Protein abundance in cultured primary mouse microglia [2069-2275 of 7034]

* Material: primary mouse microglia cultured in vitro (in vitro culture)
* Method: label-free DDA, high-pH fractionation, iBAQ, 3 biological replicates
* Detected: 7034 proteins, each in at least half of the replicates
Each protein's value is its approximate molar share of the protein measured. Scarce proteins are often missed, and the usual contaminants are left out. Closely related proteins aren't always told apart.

rank	gene_name	accession	protein	abundance (ppm)	detected_in
2069	Nup93	Q8BJ71	Nuclear pore complex protein Nup93	27	3/3
2070	Nubp2	Q9R061	Cytosolic Fe-S cluster assembly factor NUBP2	27	3/3
2071	S100a6	P14069	Protein S100-A6	27	3/3
2072	Clip2	Q9Z0H8	CAP-Gly domain-containing linker protein 2	27	3/3
2073	Selenbp1	P17563	Methanethiol oxidase	27	3/3
2074	Msmo1	Q9CRA4	Methylsterol monooxygenase 1	27	3/3
2075	Camk1d	Q8BW96	Calcium/calmodulin-dependent protein kinase type 1D	27	3/3
2076	Slc43a2	Q8CGA3	Large neutral amino acids transporter small subunit 4	27	3/3
2077	Vps45	P97390	Vacuolar protein sorting-associated protein 45	27	3/3
2078	Eipr1	Q8K0G5	EARP and GARP complex-interacting protein 1	27	3/3
2079	Szrd1	Q6NXN1	SUZ RNA-binding domain-containing	27	3/3
2080	Pmpcb	Q9CXT8	Mitochondrial-processing peptidase subunit beta	27	3/3
2081	Arl2	Q9D0J4	ADP-ribosylation factor-like protein 2	27	3/3
2082	Cebpa	P53566	CCAAT/enhancer-binding protein alpha	27	3/3
2083	Opa1	P58281	Dynamin-like GTPase OPA1, mitochondrial	27	3/3
2084	Supt5h	O55201	Transcription elongation factor SPT5	27	3/3
2085	Rfk	Q8CFV9	Riboflavin kinase	27	3/3
2086	Srp9	P49962	Signal recognition particle 9 kDa protein	27	3/3
2087	Eif2b2	Q99LD9	Translation initiation factor eIF2B subunit beta	27	3/3
2088	Pnpo	Q91XF0	Pyridoxine-5'-phosphate oxidase	27	3/3
2089	Hmgcs1	Q8JZK9	Hydroxymethylglutaryl-CoA synthase, cytoplasmic	27	3/3
2090	Mrpl33	Q9CQP0	Large ribosomal subunit protein bL33m	27	3/3
2091	Strn	O55106	Striatin	27	3/3
2092	Tmem104	Q3TB48	Transmembrane protein 104	27	3/3
2093	Snw1	Q9CSN1	SNW domain-containing protein 1	27	3/3
2094	Rprd1b	Q9CSU0	Regulation of nuclear pre-mRNA domain-containing protein 1B	26	3/3
2095	Gapvd1	Q6PAR5	GTPase-activating protein and VPS9 domain-containing protein 1	26	3/3
2096	Cops7a	Q9CZ04	COP9 signalosome complex subunit 7a	26	3/3
2097	Cwc15	Q9JHS9	Spliceosome-associated protein CWC15 homolog	26	3/3
2098	Smarce1	O54941	SWI/SNF-related matrix-associated actin-dependent regulator of chromatin subfamily E member 1	26	3/3
2099	Supt4h1b/Supt4h1a	Q9Z199	Transcription elongation factor SPT4-B	26	3/3
2100	Cnbp	P53996	CCHC-type zinc finger nucleic acid binding protein	26	3/3
2101	Cnpy4	Q8BQ47	Protein canopy homolog 4	26	3/3
2102	Tgfbi	P82198	Transforming growth factor-beta-induced protein ig-h3	26	3/3
2103	Washc3	Q9CR27	WASH complex subunit 3	26	3/3
2104	Mpc1	P63030	Mitochondrial pyruvate carrier 1	26	3/3
2105	Supt16h	Q920B9	FACT complex subunit SPT16	26	3/3
2106	Sppl2a	Q9JJF9	Signal peptide peptidase-like 2A	26	3/3
2107	Metap1	Q8BP48	Methionine aminopeptidase 1	26	3/3
2108	Ndufb5	Q9CQH3	NADH dehydrogenase [ubiquinone] 1 beta subcomplex subunit 5, mitochondrial	26	3/3
2109	Acad8	Q9D7B6	Isobutyryl-CoA dehydrogenase, mitochondrial	26	3/3
2110	Phf5a	P83870	PHD finger-like domain-containing protein 5A	26	3/3
2111	Tpr	F6ZDS4	Nucleoprotein TPR	26	3/3
2112	Prex1	Q69ZK0	Phosphatidylinositol 3,4,5-trisphosphate-dependent Rac exchanger 1 protein	26	3/3
2113	Tor3a	Q9ER38	Torsin-3A	26	3/3
2114	Pdcd6	P12815	Programmed cell death protein 6	26	3/3
2115	Pgm3	Q9CYR6	Phosphoacetylglucosamine mutase	26	3/3
2116	Stx6	Q9JKK1	Syntaxin-6	26	3/3
2117	Ube2j1	Q9JJZ4	Ubiquitin-conjugating enzyme E2 J1	26	3/3
2118	Map3k4	O08648	Mitogen-activated protein kinase kinase kinase 4	26	3/3
2119	Smarca4	Q3TKT4	SWI/SNF-related matrix-associated actin-dependent regulator of chromatin subfamily A member 4	26	3/3
2120	Ccz1	Q8C1Y8	Vacuolar fusion protein CCZ1 homolog	26	3/3
2121	Adap1	E9PY16	ArfGAP with dual PH domains 1	26	3/3
2122	Spp1	P10923	Osteopontin	26	3/3
2123	Ap1s2	Q9DB50	AP-1 complex subunit sigma-2	26	3/3
2124	Sec23ip	Q6NZC7	SEC23-interacting protein	26	3/3
2125	Lsm8	Q6ZWM4	U6 snRNA-associated Sm-like protein LSm8	26	3/3
2126	Metap2	O08663	Methionine aminopeptidase 2	26	3/3
2127	Htra2	Q9JIY5	Serine protease HTRA2, mitochondrial	26	3/3
2128	Vps36	Q91XD6	Vacuolar protein-sorting-associated protein 36	26	3/3
2129	Stk10	O55098	Serine/threonine-protein kinase 10	26	3/3
2130	Ubqln1	Q8R317	Ubiquilin-1	26	3/3
2131	Armc10	Q9D0L7	Armadillo repeat-containing protein 10	26	3/3
2132	Kpna6	O35345	Importin subunit alpha-7	26	3/3
2133	Nudt2	P56380	Bis(5'-nucleosyl)-tetraphosphatase [asymmetrical]	26	3/3
2134	Ube2a	Q9Z255	Ubiquitin-conjugating enzyme E2 A	26	3/3
2135	Cd82	P40237	CD82 antigen	26	3/3
2136	Chmp6	P0C0A3	Charged multivesicular body protein 6	26	3/3
2137	Tjap1	Q9DCD5	Tight junction-associated protein 1	26	3/3
2138	Slc39a7	Q31125	Zinc transporter SLC39A7	26	3/3
2139	Cpt2	P52825	Carnitine O-palmitoyltransferase 2, mitochondrial	26	3/3
2140	Tmem11	Q8BK08	Transmembrane protein 11, mitochondrial	25	3/3
2141	Fkbp8	O35465	Peptidyl-prolyl cis-trans isomerase FKBP8	25	3/3
2142	Gcn1	E9PVA8	Stalled ribosome sensor GCN1	25	3/3
2143	Fam107b	Q3TGF2	Protein FAM107B	25	3/3
2144	Blnk	Q9QUN3	B-cell linker protein	25	3/3
2145	Rab12	P35283	Ras-related protein Rab-12	25	3/3
2146	Naa10	Q9QY36	N-alpha-acetyltransferase 10	25	3/3
2147	Ppm1f	Q8CGA0	Protein phosphatase 1F	25	3/3
2148	Itgal	P24063	Integrin alpha-L	25	3/3
2149	Nub1	P54729	NEDD8 ultimate buster 1	25	3/3
2150	Prxl2b	Q9DB60	Prostamide/prostaglandin F synthase	25	3/3
2151	Arrb1	Q8BWG8	Beta-arrestin-1	25	3/3
2152	Cdc42bpb	Q7TT50	Serine/threonine-protein kinase MRCK beta	25	3/3
2153	Ppa2	Q91VM9	Inorganic pyrophosphatase 2, mitochondrial	25	3/3
2154	Sel1l	Q9Z2G6	Protein sel-1 homolog 1	25	3/3
2155	Trappc1	Q5NCF2	Trafficking protein particle complex subunit 1	25	3/3
2156	Letm1	Q9Z2I0	Mitochondrial proton/calcium exchanger protein	25	3/3
2157	Cebpg	P53568	CCAAT/enhancer-binding protein gamma	25	3/3
2158	Brcc3	P46737	Lys-63-specific deubiquitinase BRCC36	25	3/3
2159	Nck1	Q99M51	SH2/SH3 adapter protein Nck1	25	3/3
2160	Specc1	Q5SXY1	Cytospin-B	25	3/3
2161	Exoc7	O35250	Exocyst complex component 7	25	3/3
2162	Tcof1	O08784	Treacle protein	25	3/3
2163	Bmp2k	Q91Z96	BMP-2-inducible protein kinase	25	3/3
2164	Cdc5l	Q6A068	Cell division cycle 5-like protein	25	3/3
2165	Cav1	P49817	Caveolin-1	25	3/3
2166	Mkln1	O89050	Muskelin	25	3/3
2167	Timm44	O35857	Mitochondrial import inner membrane translocase subunit TIM44	25	3/3
2168	Ensa	P60840	Alpha-endosulfine	25	3/3
2169	Adam10	O35598	Disintegrin and metalloproteinase domain-containing protein 10	25	3/3
2170	Map2k4	P47809	Dual specificity mitogen-activated protein kinase kinase 4	25	3/3
2171	Pitrm1	Q8K411	Presequence protease, mitochondrial	25	3/3
2172	Emc4	Q9CZX9	ER membrane protein complex subunit 4	25	3/3
2173	RtcA	Q9D7H3	RNA 3'-terminal phosphate cyclase	25	3/3
2174	Naip2	Q9QUK4	Baculoviral IAP repeat-containing protein 1b	25	3/3
2175	Nif3l1	Q9EQ80	NIF3-like protein 1	25	3/3
2176	Rasa4	Q6PFQ7	Ras GTPase-activating protein 4	25	3/3
2177	Cyp20a1	Q8BKE6	Cytochrome P450 20A1	25	3/3
2178	Acot2	Q9QYR9	Acyl-coenzyme A thioesterase 2, mitochondrial	25	3/3
2179	Dr1	Q91WV0	Protein Dr1	24	3/3
2180	Prrc1	Q3UPH1	Protein PRRC1	24	3/3
2181	C5ar1	P30993	C5a anaphylatoxin chemotactic receptor 1	24	3/3
2182	Gss	P51855	Glutathione synthetase	24	3/3
2183	Kcnab2	P62482	Voltage-gated potassium channel subunit beta-2	24	3/3
2184	Map7d1	A2AJI0	MAP7 domain-containing protein 1	24	3/3
2185	Ppp1r11	Q8K1L5	E3 ubiquitin-protein ligase PPP1R11	24	3/3
2186	Dlgap4	B1AZP2	Disks large-associated protein 4	24	3/3
2187	Slc12a2	P55012	Solute carrier family 12 member 2	24	3/3
2188	Psmg3	Q9CZH3	Proteasome assembly chaperone 3	24	3/3
2189	Rnaset2b/Rnaset2a	C0HKG6	Ribonuclease T2-B	24	3/3
2190	Gak	Q99KY4	Cyclin-G-associated kinase	24	3/3
2191	Ubfd1	Q78JW9	Ubiquitin domain-containing protein UBFD1	24	3/3
2192	Exosc4	Q921I9	Exosome complex component RRP41	24	3/3
2193	Cbln4	Q8BME9	Cerebellin-4	24	3/3
2194	Arhgap27	A2AB59	Rho GTPase-activating protein 27	24	3/3
2195	Derl2	Q8BNI4	Derlin-2	24	3/3
2196	Eef1e1	Q9D1M4	Eukaryotic translation elongation factor 1 epsilon-1	24	3/3
2197	Mt-Cyb	P00158	Cytochrome b	24	3/3
2198	Phf11	A6H5X4	PHD finger protein 11	24	3/3
2199	Itgax	Q9QXH4	Integrin alpha-X	24	3/3
2200	Ggh	Q9Z0L8	Gamma-glutamyl hydrolase	24	3/3
2201	Stau1	Q9Z108	Double-stranded RNA-binding protein Staufen homolog 1	24	3/3
2202	F3	P20352	Tissue factor	24	3/3
2203	Gpaa1	Q9WTK3	GPI-anchor transamidase component GPAA1	24	3/3
2204	Gipc1	Q9Z0G0	PDZ domain-containing protein GIPC1	24	3/3
2205	Ptpra	P18052	Receptor-type tyrosine-protein phosphatase alpha	24	3/3
2206	Atg12	Q9CQY1	Ubiquitin-like protein ATG12	24	3/3
2207	Csnk1a1	Q8BK63	Casein kinase I isoform alpha	24	3/3
2208	Lmf2	Q8C3X8	Lipase maturation factor 2	24	3/3
2209	Lsm14a	Q8K2F8	Protein LSM14 homolog A	24	3/3
2210	Atp8a1	P70704	Phospholipid-transporting ATPase IA	24	3/3
2211	Ahcyl2	Q68FL4	Putative adenosylhomocysteinase 3	24	3/3
2212	Sphk2	Q9JIA7	Sphingosine kinase 2	24	3/3
2213	Uba3	Q8C878	NEDD8-activating enzyme E1 catalytic subunit	24	3/3
2214	Acsf2	Q8VCW8	Medium-chain acyl-CoA ligase ACSF2, mitochondrial	24	3/3
2215	Wdr45b	Q9CR39	WD repeat domain phosphoinositide-interacting protein 3	24	3/3
2216	Gtf2f2	Q8R0A0	General transcription factor IIF subunit 2	24	3/3
2217	Cd86	P42082	T-lymphocyte activation antigen CD86	24	3/3
2218	Nmral1	Q8K2T1	NmrA-like family domain-containing protein 1	24	3/3
2219	Strn3	Q9ERG2	Striatin-3	24	3/3
2220	Fcgr3	P08508	Low affinity immunoglobulin gamma Fc region receptor III	24	3/3
2221	Mtx1	P47802	Metaxin-1	24	3/3
2222	Tcerg1	Q8CGF7	Transcription elongation regulator 1	24	3/3
2223	Pigt	Q8BXQ2	GPI-anchor transamidase component PIGT	24	3/3
2224	P01634	P01634	Ig kappa chain V-V region MOPC 21	23	2/3
2225	Cavin1	O54724	Caveolae-associated protein 1	23	3/3
2226	Ppp1r21	Q3TDD9	Protein phosphatase 1 regulatory subunit 21	23	3/3
2227	Exoc4	O35382	Exocyst complex component 4	23	3/3
2228	Ipo9	Q91YE6	Importin-9	23	3/3
2229	Actr10	Q9QZB7	Actin-related protein 10	23	3/3
2230	Copz1	P61924	Coatomer subunit zeta-1	23	3/3
2231	Ubtf	P25976	Nucleolar transcription factor 1	23	3/3
2232	Aspscr1	Q8VBT9	Tether containing UBX domain for GLUT4	23	3/3
2233	Pgam5	Q8BX10	Serine/threonine-protein phosphatase PGAM5, mitochondrial	23	3/3
2234	Wdr5	P61965	WD repeat-containing protein 5	23	3/3
2235	Map1lc3a	Q91VR7	Microtubule-associated protein 1 light chain 3 alpha	23	2/3
2236	Card9	A2AIV8	Caspase recruitment domain-containing protein 9	23	3/3
2237	Wdr37	Q8CBE3	WD repeat-containing protein 37	23	3/3
2238	Rab3gap1	Q80UJ7	Rab3 GTPase-activating protein catalytic subunit	23	3/3
2239	Arhgap22	Q8BL80	Rho GTPase-activating protein 22	23	3/3
2240	Vwa8	Q8CC88	von Willebrand factor A domain-containing protein 8	23	3/3
2241	Irf2bp2	E9Q1P8	Interferon regulatory factor 2-binding protein 2	23	3/3
2242	Dguok	Q9QX60	Deoxyguanosine kinase, mitochondrial	23	3/3
2243	Fam50a	Q9WV03	Protein FAM50A	23	3/3
2244	Dhx58	Q99J87	ATP-dependent RNA helicase DHX58	23	3/3
2245	Smarcd2	Q99JR8	SWI/SNF-related matrix-associated actin-dependent regulator of chromatin subfamily D member 2	23	3/3
2246	Rab5if	Q9CQT9	GEL complex subunit OPTI	23	3/3
2247	Tmbim1	Q8BJZ3	Protein lifeguard 3	23	3/3
2248	Mpi	Q924M7	Mannose-6-phosphate isomerase	23	3/3
2249	Vps13c	Q8BX70	Intermembrane lipid transfer protein VPS13C	23	3/3
2250	Zfpl1	Q9DB43	Zinc finger protein-like 1	23	3/3
2251	Exoc1	Q8R3S6	Exocyst complex component 1	23	3/3
2252	Arglu1	Q3UL36	Arginine and glutamate-rich protein 1	23	3/3
2253	Man1a2	P39098	Mannosyl-oligosaccharide 1,2-alpha-mannosidase IB	23	3/3
2254	Asap1	Q9QWY8	Arf-GAP with SH3 domain, ANK repeat and PH domain-containing protein 1	23	3/3
2255	Klc1	O88447	Kinesin light chain 1	23	3/3
2256	Gtpbp1	O08582	GTP-binding protein 1	23	3/3
2257	Cyth4	Q80YW0	Cytohesin-4	23	3/3
2258	Polr2e	Q80UW8	DNA-directed RNA polymerases I, II, and III subunit RPABC1	22	3/3
2259	D8Ertd738e	Q8R1F0	Leydig cell tumor 10 kDa protein homolog	22	3/3
2260	Serpine2	Q07235	Glia-derived nexin	22	3/3
2261	Nsun2	Q1HFZ0	RNA cytosine C(5)-methyltransferase NSUN2	22	3/3
2262	Trappc2l	Q9JME7	Trafficking protein particle complex subunit 2-like protein	22	3/3
2263	Ado	Q6PDY2	2-aminoethanethiol dioxygenase	22	3/3
2264	Lair1	Q8BG84	Leukocyte-associated immunoglobulin-like receptor 1	22	3/3
2265	Sar1a	P36536	Small COPII coat GTPase SAR1A	22	3/3
2266	Srrm2	Q8BTI8	Serine/arginine repetitive matrix protein 2	22	3/3
2267	Ik	Q9Z1M8	Protein Red	22	3/3
2268	Q8WUR0	Q8WUR0	Protein C19orf12 homolog	22	3/3
2269	Vma22	Q8VE99	Vacuolar ATPase assembly protein VMA22	22	3/3
2270	Tmem30a	Q8VEK0	Cell cycle control protein 50A	22	3/3
2271	Orai1	Q8BWG9	Calcium release-activated calcium channel protein 1	22	3/3
2272	Dnajb4	Q9D832	DnaJ homolog subfamily B member 4	22	3/3
2273	Uba5	Q8VE47	Ubiquitin-like modifier-activating enzyme 5	22	3/3
2274	Fbll1	Q80WS3	RNA 2'-O-methyltransferase FBLL1	22	3/3
2275	Pdk1	Q8BFP9	[Pyruvate dehydrogenase (acetyl-transferring)] kinase isozyme 1, mitochondrial	22	3/3